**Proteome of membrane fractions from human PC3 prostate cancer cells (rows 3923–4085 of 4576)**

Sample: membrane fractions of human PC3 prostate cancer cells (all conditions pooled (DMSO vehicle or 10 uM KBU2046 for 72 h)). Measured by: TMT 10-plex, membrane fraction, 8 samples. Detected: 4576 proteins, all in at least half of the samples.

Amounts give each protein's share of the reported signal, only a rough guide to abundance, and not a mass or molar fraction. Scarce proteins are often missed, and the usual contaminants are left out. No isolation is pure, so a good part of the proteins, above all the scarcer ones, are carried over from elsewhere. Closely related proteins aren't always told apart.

| symbol | accession | description | abundance (ppm) | known location |
| --- | --- | --- | --- | --- |
| ATF6B | Q99941 | Cyclic AMP-dependent transcription factor ATF-6 beta | 27 | endoplasmic reticulum and nucleus |
| SPOUT1 | Q5T280 | 28S rRNA (uridine-N(3))-methyltransferase | 27 | cytoplasm and cytoskeleton |
| SLC20A2 | Q08357 | Sodium-dependent phosphate transporter 2 | 27 | cell membrane and apical cell membrane |
| PKD2 | Q13563 | Polycystin-2 | 27 | cell projection and cilium membrane |
| SRGAP1 | Q7Z6B7 | SLIT-ROBO Rho GTPase-activating protein 1 | 27 |  |
| PSME2 | Q9UL46 | Proteasome activator complex subunit 2 | 27 |  |
| U2AF1 | Q01081 | Splicing factor U2AF 35 kDa subunit | 27 | nucleus |
| ARVCF | O00192 | Splicing regulator ARVCF | 27 | cell junction and adherens junction |
| TUBB6 | Q9BUF5 | Tubulin beta-6 chain | 27 | cytoplasm and cytoskeleton |
| CEP55 | Q53EZ4 | Centrosomal protein of 55 kDa | 27 | cytoplasm and cytoskeleton |
| ARHGAP35 | Q9NRY4 | Rho GTPase-activating protein 35 | 27 | cytoplasm and cytoskeleton |
| WDR6 | Q9NNW5 | tRNA (34-2'-O)-methyltransferase regulator WDR6 | 27 | cytoplasm |
| HERC4 | Q5GLZ8 | Probable E3 ubiquitin-protein ligase HERC4 | 27 | cytoplasm and cytosol |
| MED4 | Q9NPJ6 | Mediator of RNA polymerase II transcription subunit 4 | 27 | nucleus |
| ADAM10 | O14672 | Disintegrin and metalloproteinase domain-containing protein 10 | 27 | cell membrane and Golgi |
| PSMB8 | P28062 | Proteasome subunit beta type-8 | 27 | cytoplasm and nucleus |
| METAP1D | Q6UB28 | Methionine aminopeptidase 1D, mitochondrial | 27 | mitochondrion |
| DDX10 | Q13206 | Probable ATP-dependent RNA helicase DDX10 | 27 | cytoplasm and nucleus |
| GSS | P48637 | Glutathione synthetase | 27 |  |
| CENPU | Q71F23 | Centromere protein U | 27 | cytoplasm and nucleus |
| SPDL1 | Q96EA4 | Protein Spindly | 27 | cytoplasm and cytoskeleton |
| EPB41L1 | Q9H4G0 | Band 4.1-like protein 1 | 27 | cytoplasm and cytoskeleton |
| NRIP1 | P48552 | Nuclear receptor-interacting protein 1 | 27 | nucleus |
| PITPNB | P48739 | Phosphatidylinositol transfer protein beta isoform | 27 | Golgi and endoplasmic reticulum |
| QSOX2 | Q6ZRP7 | Sulfhydryl oxidase 2 | 27 | membrane and secreted |
| PDK2 | Q15119 | [Pyruvate dehydrogenase (acetyl-transferring)] kinase isozyme 2, mitochondrial | 27 | mitochondrion |
| STAM2 | O75886 | Signal transducing adapter molecule 2 | 26 | cytoplasm and early endosome membrane |
| SIGMAR1 | Q99720 | Sigma non-opioid intracellular receptor 1 | 26 | nucleus and cytoplasmic vesicle |
| SOWAHC | Q53LP3 | Ankyrin repeat domain-containing protein SOWAHC | 26 |  |
| PTK2 | Q05397 | Focal adhesion kinase 1 | 26 | cell junction and focal adhesion |
| PM20D2 | Q8IYS1 | Xaa-Arg dipeptidase | 26 |  |
| CMC1 | Q7Z7K0 | COX assembly mitochondrial protein homolog | 26 | mitochondrion |
| RASA1 | P20936 | Ras GTPase-activating protein 1 | 26 | cytoplasm |
| RANBP9 | Q96S59 | Ran-binding protein 9 | 26 | cytoplasm and nucleus |
| GLO1 | Q04760 | Lactoylglutathione lyase | 26 |  |
| CREBBP | Q92793 | CREB-binding protein | 26 | cytoplasm and nucleus |
| SPCS3 | P61009 | Signal peptidase complex subunit 3 | 26 | endoplasmic reticulum |
| VMP1 | Q96GC9 | Vacuole membrane protein 1 | 26 | endoplasmic reticulum and cell membrane |
| C8orf82 | Q6P1X6 | UPF0598 protein C8orf82 | 26 |  |
| PRELID1 | Q9Y255 | PRELI domain-containing protein 1, mitochondrial | 26 | mitochondrion |
| SYTL4 | Q96C24 | Synaptotagmin-like protein 4 | 26 | membrane and cell membrane |
| KLC1 | Q07866 | Kinesin light chain 1 | 26 | cell projection and growth cone |
| DGAT1 | O75907 | Diacylglycerol O-acyltransferase 1 | 26 | endoplasmic reticulum |
| AP1S1 | P61966 | AP-1 complex subunit sigma-1A | 26 | Golgi and cytoplasmic vesicle membrane |
| TRIM58 | Q8NG06 | E3 ubiquitin-protein ligase TRIM58 | 26 |  |
| CARD19 | Q96LW7 | Caspase recruitment domain-containing protein 19 | 26 | nucleus and endoplasmic reticulum |
| MLYCD | O95822 | Malonyl-CoA decarboxylase, mitochondrial | 26 | cytoplasm and mitochondrion |
| SIAE | Q9HAT2 | Sialate O-acetylesterase | 26 | lysosome and cytoplasm |
| TK1 | P04183 | Thymidine kinase, cytosolic | 26 | cytoplasm |
| CSTF1 | Q05048 | Cleavage stimulation factor subunit 1 | 25 | nucleus |
| BACE2 | Q9Y5Z0 | Beta-secretase 2 | 25 | cell membrane and Golgi |
| SELENOK | Q9Y6D0 | Selenoprotein K | 25 | endoplasmic reticulum and cell membrane |
| APOBEC3B | Q9UH17 | DNA dC->dU-editing enzyme APOBEC-3B | 25 | nucleus |
| RPS6KA4 | O75676 | Ribosomal protein S6 kinase alpha-4 | 25 | nucleus |
| GPR107 | Q5VW38 | Protein GPR107 | 25 | cell membrane and Golgi |
| NSL1 | Q96IY1 | Kinetochore-associated protein NSL1 homolog | 25 | nucleus and chromosome |
| MLLT1 | Q03111 | Protein ENL | 25 | nucleus |
| TANC2 | Q9HCD6 | Protein TANC2 | 25 | cell projection and dendritic spine |
| CDV3 | Q9UKY7 | Protein CDV3 homolog | 25 | cytoplasm |
| AARS1 | P49588 | Alanine--tRNA ligase, cytoplasmic | 25 | cytoplasm and nucleus |
| RUSC1 | Q9BVN2 | AP-4 complex accessory subunit RUSC1 | 25 | cytoplasm and nucleus |
| ARHGEF12 | Q9NZN5 | Rho guanine nucleotide exchange factor 12 | 25 | cytoplasm and membrane |
| NFIC | P08651 | Nuclear factor 1 C-type | 25 | nucleus |
| CCDC9 | Q9Y3X0 | Coiled-coil domain-containing protein 9 | 25 |  |
| GPATCH1 | Q9BRR8 | G patch domain-containing protein 1 | 25 |  |
| PCYT1A | P49585 | Choline-phosphate cytidylyltransferase A | 25 | cytoplasm and cytosol |
| PYCARD | Q9ULZ3 | Apoptosis-associated speck-like protein containing a CARD | 25 | cytoplasm and inflammasome |
| ZC3H11A | O75152 | Zinc finger CCCH domain-containing protein 11A | 25 | nucleus |
| ENTPD5 | O75356 | Nucleoside diphosphate phosphatase ENTPD5 | 25 | endoplasmic reticulum and secreted |
| H2AC4 | P04908 | Histone H2A type 1-B/E | 25 | nucleus and chromosome |
| TSSC4 | Q9Y5U2 | U5 small nuclear ribonucleoprotein TSSC4 | 25 | nucleus and cytoplasm |
| CCN1 | O00622 | CCN family member 1 | 25 | secreted |
| REPS2 | Q8NFH8 | RalBP1-associated Eps domain-containing protein 2 | 25 | cytoplasm |
| TRA2A | Q13595 | Transformer-2 protein homolog alpha | 25 | nucleus |
| SLFN5 | Q08AF3 | Schlafen family member 5 | 25 |  |
| INTS2 | Q9H0H0 | Integrator complex subunit 2 | 25 | nucleus and cytoplasm |
| SMPDL3B | Q92485 | Acid sphingomyelinase-like phosphodiesterase 3b | 25 | secreted and cell membrane |
| TMED3 | Q9Y3Q3 | Transmembrane emp24 domain-containing protein 3 | 25 | endoplasmic reticulum and Golgi |
| ADSS2 | P30520 | Adenylosuccinate synthetase isozyme 2 | 25 | cytoplasm and mitochondrion |
| TAOK2 | Q9UL54 | Serine/threonine-protein kinase TAO2 | 25 | cytoplasmic vesicle membrane and cytoplasm |
| TMEM192 | Q8IY95 | Transmembrane protein 192 | 25 | lysosome and late endosome |
| ZMYM2 | Q9UBW7 | Zinc finger MYM-type protein 2 | 25 | nucleus |
| BUD31 | P41223 | Protein BUD31 homolog | 25 | nucleus |
| TANC1 | Q9C0D5 | Protein TANC1 | 24 | postsynaptic density |
| SMARCC1 | Q92922 | SWI/SNF complex subunit SMARCC1 | 24 | nucleus and cytoplasm |
| UBXN8 | O00124 | UBX domain-containing protein 8 | 24 | endoplasmic reticulum |
| PIP4K2B | P78356 | Phosphatidylinositol 5-phosphate 4-kinase type-2 beta | 24 | endoplasmic reticulum and cell membrane |
| WDR77 | Q9BQA1 | Methylosome protein WDR77 | 24 | nucleus and cytoplasm |
| SIRT5 | Q9NXA8 | NAD-dependent protein deacylase sirtuin-5, mitochondrial | 24 | mitochondrion and cytoplasm |
| SPIN1 | Q9Y657 | Spindlin-1 | 24 | nucleus and nucleolus |
| CCDC9B | Q6ZUT6 | Coiled-coil domain-containing protein 9B | 24 |  |
| PNP | P00491 | Purine nucleoside phosphorylase | 24 | cytoplasm |
| ESS2 | Q96DF8 | Splicing factor ESS-2 homolog | 24 | nucleus |
| ARHGEF6 | Q15052 | Rho guanine nucleotide exchange factor 6 | 24 | cell projection and lamellipodium |
| CARMIL1 | Q5VZK9 | F-actin-uncapping protein LRRC16A | 24 | cytoplasm and cytoskeleton |
| XYLT2 | Q9H1B5 | Xylosyltransferase 2 | 24 | Golgi and secreted |
| CORO1B | Q9BR76 | Coronin-1B | 24 | cytoplasm and cytoskeleton |
| SPAG1 | Q07617 | Sperm-associated antigen 1 | 24 | cytoplasm and dynein axonemal particle |
| BCAM | P50895 | Basal cell adhesion molecule | 24 | cell membrane |
| EPM2AIP1 | Q7L775 | EPM2A-interacting protein 1 | 24 | endoplasmic reticulum |
| SLC26A2 | P50443 | Sulfate transporter | 24 | cell membrane and apical cell membrane |
| CHD8 | Q9HCK8 | Chromodomain-helicase-DNA-binding protein 8 | 24 | nucleus |
| KIF3A | Q9Y496 | Kinesin-like protein KIF3A | 24 | cytoplasm and cytoskeleton |
| QRICH1 | Q2TAL8 | Transcriptional regulator QRICH1 | 24 | nucleus and cytoplasm |
| PEX11A | O75192 | Peroxisomal membrane protein 11A | 24 | peroxisome |
| PAFAH1B1 | P43034 | Platelet-activating factor acetylhydrolase IB subunit beta | 24 | cytoplasm and cytoskeleton |
| DTX3L | Q8TDB6 | E3 ubiquitin-protein ligase DTX3L | 24 | cytoplasm and nucleus |
| MAGT1 | Q9H0U3 | Dolichyl-diphosphooligosaccharide--protein glycosyltransferase subunit MAGT1 | 24 | cell membrane and endoplasmic reticulum |
| RHPN2 | Q8IUC4 | Rhophilin-2 | 24 | cytoplasm and perinuclear region |
| UBE2I | P63279 | SUMO-conjugating enzyme UBC9 | 24 | nucleus and cytoplasm |
| AURKB | Q96GD4 | Aurora kinase B | 23 | nucleus and chromosome |
| ATPAF2 | Q8N5M1 | ATP synthase mitochondrial F1 complex assembly factor 2 | 23 | mitochondrion |
| PELP1 | Q8IZL8 | Proline-, glutamic acid- and leucine-rich protein 1 | 23 | nucleus and nucleolus |
| BLVRB | P30043 | Flavin reductase (NADPH) | 23 | cytoplasm |
| PLEKHM2 | Q8IWE5 | Pleckstrin homology domain-containing family M member 2 | 23 | cytoplasm and lysosome |
| TRIR | Q9BQ61 | Telomerase RNA component interacting RNase | 23 |  |
| PNKP | Q96T60 | Bifunctional polynucleotide phosphatase/kinase | 23 | nucleus and chromosome |
| MIGA1 | Q8NAN2 | Mitoguardin 1 | 23 | mitochondrion |
| TAPT1 | Q6NXT6 | Transmembrane anterior posterior transformation protein 1 homolog | 23 | cytoplasm and cytoskeleton |
| OPA3 | Q9H6K4 | Optic atrophy 3 protein | 23 | mitochondrion |
| RHOF | Q9HBH0 | Rho-related GTP-binding protein RhoF | 23 | cell membrane and cytoplasm |
| DIAPH3 | Q9NSV4 | Protein diaphanous homolog 3 | 23 | cytoplasm and nucleus |
| GON4L | Q3T8J9 | GON-4-like protein | 23 | nucleus |
| DFFA | O00273 | DNA fragmentation factor subunit alpha | 23 | cytoplasm |
| FNBP4 | Q8N3X1 | Formin-binding protein 4 | 23 |  |
| SPINT2 | O43291 | Kunitz-type protease inhibitor 2 | 23 | cell membrane and cytoplasm |
| SLC38A1 | Q9H2H9 | Sodium-coupled neutral amino acid symporter 1 | 23 | cell membrane |
| THEM4 | Q5T1C6 | Acyl-coenzyme A thioesterase THEM4 | 23 | cell membrane and cell projection |
| CSNK1E | P49674 | Casein kinase I isoform epsilon | 23 | cytoplasm and nucleus |
| REEP6 | Q96HR9 | Receptor expression-enhancing protein 6 | 23 | endoplasmic reticulum and cytoplasmic vesicle |
| CHD3 | Q12873 | Chromodomain-helicase-DNA-binding protein 3 | 23 | nucleus and pml body |
| NAP1L4 | Q99733 | Nucleosome assembly protein 1-like 4 | 23 | nucleus and cytoplasm |
| GPR89B | P0CG08 | Golgi pH regulator B | 23 | Golgi |
| TMC6 | Q7Z403 | Transmembrane channel-like protein 6 | 23 | endoplasmic reticulum and Golgi |
| CEND1 | Q8N111 | Cell cycle exit and neuronal differentiation protein 1 | 23 | membrane |
| ARHGEF11 | O15085 | Rho guanine nucleotide exchange factor 11 | 23 | cytoplasm and membrane |
| CUTA | O60888 | Protein CutA | 23 |  |
| COQ4 | Q9Y3A0 | Ubiquinone biosynthesis protein COQ4 homolog, mitochondrial | 23 | mitochondrion |
| FUT10 | Q6P4F1 | GDP-fucose protein O-fucosyltransferase 3 | 23 | endoplasmic reticulum and Golgi |
| PDXK | O00764 | Pyridoxal kinase | 23 | cytoplasm and cytosol |
| MICALL2 | Q8IY33 | MICAL-like protein 2 | 22 | cell membrane and cell junction |
| UQCC6 | Q69YU5 | Ubiquinol-cytochrome c reductase complex assembly factor 6 | 22 | mitochondrion |
| TMEM11 | P17152 | Transmembrane protein 11, mitochondrial | 22 | mitochondrion |
| CHST10 | O43529 | Carbohydrate sulfotransferase 10 | 22 | Golgi |
| BLTP3B | A0JNW5 | Bridge-like lipid transfer protein family member 3B | 22 | cytoplasm and cytosol |
| CSNK2A2 | P19784 | Casein kinase II subunit alpha' | 22 | nucleus and cytoplasm |
| PPP4R3B | Q5MIZ7 | Serine/threonine-protein phosphatase 4 regulatory subunit 3B | 22 | cytoplasm and cytoskeleton |
| TIMM10B | Q9Y5J6 | Mitochondrial import inner membrane translocase subunit Tim10 B | 22 | mitochondrion |
| NEDD4 | P46934 | E3 ubiquitin-protein ligase NEDD4 | 22 | cytoplasm and nucleus |
| LSM2 | Q9Y333 | U6 snRNA-associated Sm-like protein LSm2 | 22 | nucleus |
| TDRD7 | Q8NHU6 | Tudor domain-containing protein 7 | 22 | cytoplasm |
| ACAD11 | Q709F0 | Acyl-CoA dehydrogenase family member 11 | 22 | peroxisome and mitochondrion |
| DYNLL2 | Q96FJ2 | Dynein light chain 2, cytoplasmic | 22 | cytoplasm and cytoskeleton |
| MYO19 | Q96H55 | Unconventional myosin-XIX | 22 | mitochondrion and cytoplasm |
| M6PR | P20645 | Cation-dependent mannose-6-phosphate receptor | 22 | lysosome |
| PPM1G | O15355 | Protein phosphatase 1G | 22 | cytoplasm and membrane |
| WRNIP1 | Q96S55 | ATPase WRNIP1 | 22 | nucleus and cytoplasm |
| RBM33 | Q96EV2 | RNA-binding protein 33 | 22 | nucleus and cytoplasm |
| HOMER3 | Q9NSC5 | Homer protein homolog 3 | 22 | cytoplasm and postsynaptic density |
| FBXW11 | Q9UKB1 | F-box/WD repeat-containing protein 11 | 22 | cytoplasm and nucleus |
| NISCH | Q9Y2I1 | Nischarin | 22 | cell membrane and cytoplasm |
| CASC3 | O15234 | Protein CASC3 | 22 | cytoplasm and perinuclear region |
| FANCD2 | Q9BXW9 | Fanconi anemia group D2 protein | 22 | nucleus |